Mus musculus Lysyl oxidase homolog 1 (Loxl1) [P97873]

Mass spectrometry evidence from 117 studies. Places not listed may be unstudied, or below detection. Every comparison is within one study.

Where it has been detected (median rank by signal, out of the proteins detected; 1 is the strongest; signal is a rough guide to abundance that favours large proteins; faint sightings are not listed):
aortic arch; rank 100 of 1300 (2 studies, 30 to 180)
aortic root; rank 180 of 2400 (1 study)
small mesenteric artery; rank 130 of 1100 (1 study)
aorta; rank 250 of 3600 (5 studies, 110 to 1100)
thoracic aorta; rank 330 of 4400 (2 studies, 91 to 570)
middle cerebral artery; rank 250 of 1100 (1 study)
carotid artery; rank 160 of 300 (1 study)
blood plasma; rank 310 of 830 (11 studies, middle half 290 to 430)
orthotopic ovarian tumor; rank 340 of 930 (1 study)
amniotic fluid; rank 280 of 530 (1 study)
ascites; rank 480 of 1500 (2 studies, 410 to 540)
blood serum; rank 450 of 950 (2 studies, 300 to 590)
tendon; rank 820 of 2300 (1 study)
lung tumor; rank 1300 of 5500 (1 study)
lung fibroblasts; rank 1600 of 7100 (1 study)
cerebrospinal fluid; rank 880 of 1900 (1 study)
skin fibroblasts; rank 1500 of 5400 (1 study)
cornea; rank 710 of 1100 (1 study)
podocytes; rank 1900 of 7400 (1 study)
gonadal adipose tissue; rank 1800 of 6400 (1 study)
cardiac outflow tract; rank 1800 of 6200 (1 study)
epididymal white adipose tissue; rank 2000 of 6700 (2 studies, 1100 to 2900)
cecal submucosal edema; rank 1200 of 2100 (1 study)
lung; rank 2300 of 6300 (13 studies, middle half 1700 to 3300)
paw skin; rank 2400 of 6900 (2 studies, 1900 to 2900)
tenocytes; rank 2400 of 6200 (1 study)
superior mesenteric artery; rank 1500 of 2400 (1 study)
visceral adipose tissue; rank 2500 of 6300 (2 studies, 1700 to 3400)
subcutaneous adipose tissue; rank 3000 of 8700 (1 study)
embryonic fibroblasts; rank 2800 of 6500 (14 studies, middle half 1400 to 3800)
stomach; rank 3100 of 7700 (2 studies, 1300 to 4900)
subcutaneous white adipose tissue; rank 3000 of 7100 (2 studies, 2200 to 3800)
adipose tissue; rank 3000 of 6500 (1 study)
colon (Mus musculus with Citrobacter rodentium); rank 2600 of 4700 (1 study)
skeletal muscle; rank 2900 of 5200 (2 studies, 1900 to 4000)
large intestine; rank 3600 of 7300 (1 study)
pericytes; rank 3000 of 5000 (1 study)
sciatic nerve; rank 3600 of 7100 (2 studies, 3300 to 3800)
NIH-3T3 cells; rank 3400 of 6200 (2 studies, 2500 to 4300)
heart; rank 3000 of 4900 (7 studies, 1800 to 3800)
colon; rank 4000 of 7500 (3 studies, 1400 to 4900)
spleen; rank 4200 of 7800 (4 studies, 1900 to 5000)
skin; rank 3500 of 5400 (2 studies, 1800 to 5200)
brown adipose tissue; rank 4200 of 7900 (1 study)
right ventricle; rank 3500 of 4900 (1 study)
jejunum; rank 4600 of 7600 (2 studies, 3200 to 6100)
fibroblasts; rank 4900 of 7900 (1 study)
testis; rank 5200 of 8500 (2 studies, 4600 to 5800)
pancreas; rank 5200 of 7900 (1 study)
ovary; rank 5500 of 7900 (1 study)

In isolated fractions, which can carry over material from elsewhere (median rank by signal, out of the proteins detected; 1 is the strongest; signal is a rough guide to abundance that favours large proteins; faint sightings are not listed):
dermal fibroblasts, extracellular matrix; rank 37 of 250 (1 study)
astrocytes, culture medium; rank 370 of 3400 (1 study)
liver, extracellular matrix; rank 460 of 2800 (1 study)
MC3T3-E1 cells, matrix vesicles; rank 380 of 1600 (1 study)
bone marrow neutrophils, neutrophil extracellular traps (Mus musculus with SFTS virus); rank 830 of 4200 (1 study)

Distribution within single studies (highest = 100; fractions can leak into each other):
lung 100, stomach 57, gonadal adipose tissue 33, subcutaneous white adipose tissue 26, down to kidney 6
paw skin 100, sciatic nerve 49, dorsal root ganglion 22

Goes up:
low-quality vs standard-quality feeder layer, medium at 6 h [conditioned medium of lethally irradiated mouse 3T3-J2 fibroblast feeder cells]: 5-fold (n=3)
low-quality vs standard-quality feeder layer, medium at 16 h [conditioned medium of lethally irradiated mouse 3T3-J2 fibroblast feeder cells]: 2.8-fold (n=3)
high-fat diet vs normal chow diet [interscapular brown adipose tissue of mice]: 2-fold (n=4)
T-cadherin siRNA vs control siRNA [C2C12 mouse myotubes]: 1.9-fold (n=4)
treated vs untreated [distal colon of mice]: 2-fold (n=8)
CYLD-deficient vs wild-type, day 3 of reprogramming [mouse embryonic fibroblasts and early iPSC colonies during reprogramming with Yamanaka factors]: 2.2-fold (n=3)
8 weeks high-fat diet vs 8 weeks regular chow [epididymal visceral white adipose tissue of mice]: 3-fold (n=5)
4 weeks high-fat diet then 4 weeks chow vs 8 weeks regular chow [epididymal visceral white adipose tissue of mice]: 2.2-fold (n=5)
50 nM rapamycin (40 h) vs DMSO in Elp3 knockout cells [mouse EPP2 pancreatic cancer cells with doxycycline-induced Cas9]: 1.5-fold (n=5)
Fbn1 G234D/G234D homozygous mutant vs wild type [secretome of cultured mouse dermal fibroblasts]: 1.7-fold (n=3)
high-fat diet-induced obesity vs chow-fed control [inguinal white adipose tissue of adult male C57BL/6J mice]: 2.2-fold (n=5)
liver-specific Uox knockout vs control [kidney of mice with hepatocyte-specific Uox deletion and control mice]: quantified only in Uox cko (n=6)
CCl4 vs olive oil control [liver of male C57BL/6 mice]: 1.5-fold (n=3)
bleomycin-induced fibrosis at day 28 vs healthy day 0 [lung tissue of mice]: 1.5-fold (n=4)
32 °C vs 37 °C, both in 350 mOsm/l medium [quiescent primary lung fibroblasts from mice, grown to confluence in culture]: 1.6-fold (n=2)
cerulein-induced acute pancreatitis vs sham [pancreas of mice]: 1.5-fold (n=6)
Pkp2 conditional knockout vs control [right ventricle of mice]: 1.4-fold (n=5)
old vs young [back skin of mice]: 2.2-fold (n=4)
smooth muscle-specific LRP1 knockout vs wild type [superior mesenteric artery of 14-week-old mice]: 2.2-fold (n=4)
proximal tubule megalin deletion vs Cre-negative control, before cardiac arrest and CPR [24 h urine collections from adult LRP2(fl/fl);apoE-Cre mice]: 21-fold (n=2)

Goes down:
trametinib plus nintedanib (3 days) vs untreated [secreted proteins in concentrated culture supernatant of mouse 9091 pancreatic cancer cells]: 2.2-fold (n=3)
day 15 vs day 13 [amniotic fluid of mouse fetuses]: 3.1-fold (n=3)
high-fat diet vs normal chow diet [aorta arch of adult male Ldlr-/- mice]: 1.7-fold (n=5)
5 days after Trypanosoma brucei brucei infection vs before infection, in haptoglobin-knockout mice [blood plasma of haptoglobin-knockout mice]: 2.8-fold (n=4)
12 days after Trypanosoma brucei brucei infection vs before infection, in control Black mice [blood plasma of C57BL/6 (Black) mice]: 4.8-fold (n=3)
12 days after Trypanosoma brucei brucei infection vs before infection, in haptoglobin-knockout mice [blood plasma of haptoglobin-knockout mice]: 3.5-fold (n=3)
unstable plaque vs healthy plaque-free artery [carotid artery and aortic vessel segments of ApoE-/- C57BL/6J mice on a high-fat diet after tandem stenosis surgery]: 1.8-fold (n=8)
DSS colitis day 80 vs healthy [decellularized extracellular matrix of colon from mice]: 1.9-fold (n=5)
day 3 vs day 0 of reprogramming, wild-type [mouse embryonic fibroblasts and early iPSC colonies during reprogramming with Yamanaka factors]: 2.9-fold (n=3)
day 3 vs day 0 of reprogramming, CYLD-deficient [mouse embryonic fibroblasts and early iPSC colonies during reprogramming with Yamanaka factors]: 1.6-fold (n=3)
4 weeks vs 1 week of age [kidney of C57BL/6J mice]: 2.7-fold (n=10)
NPLC0393 vs no NPLC0393, both with CCl4 [liver of male C57BL/6 mice]: 1.3-fold (n=3)
14-week-old vs 4-week-old females [paw skin (dermis and epidermis) of C57BL/6J mice]: 2-fold (n=4)
4 weeks vs 1 week of age [spleen of C57BL/6J mice]: 2.4-fold (n=10)

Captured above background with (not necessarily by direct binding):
ATG7(2) pull-down vs empty vector pull-down [anti-FLAG pull-downs from Atg7 knockout mouse embryonic fibroblasts]: quantified only in ATG7(2) bait (n=3)
ECM enrichment vs non-enriched lysate [lung tissue of mice]: 2.3-fold (n=6, technical repeats)

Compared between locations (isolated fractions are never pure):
lung vs liver, ZT7 [Mus musculus nuclear extract]: quantified only in Lung ZT7 (n=3)
lung vs liver, ZT10 [Mus musculus nuclear extract]: 13-fold higher (n=3)